# casp Caspar, isoform C in Drosophila melanogaster

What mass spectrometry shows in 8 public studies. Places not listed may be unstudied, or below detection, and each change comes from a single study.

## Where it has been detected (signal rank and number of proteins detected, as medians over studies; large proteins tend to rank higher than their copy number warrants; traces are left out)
- testis [no. 1400 of 5700 (1 study)]
- S2R+ cells [no. 1200 of 4200 (1 study)]
- midgut [no. 1600 of 2400 (1 study)]
- whole body [no. 2400 of 4900 (2 studies, 2200 to 2700)]
- head [no. 2700 of 5800 (2 studies, 2600 to 2700)]
- prepupa [no. 3800 of 6900 (1 study)]

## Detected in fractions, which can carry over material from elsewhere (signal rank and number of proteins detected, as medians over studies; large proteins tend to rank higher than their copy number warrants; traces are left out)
- L2-4 cells, cytoplasm [no. 890 of 3300 (1 study)]

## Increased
- 0 h RPF vs -4 h RPF [midguts of w1118 Drosophila melanogaster animals]: 1.8x (n=4)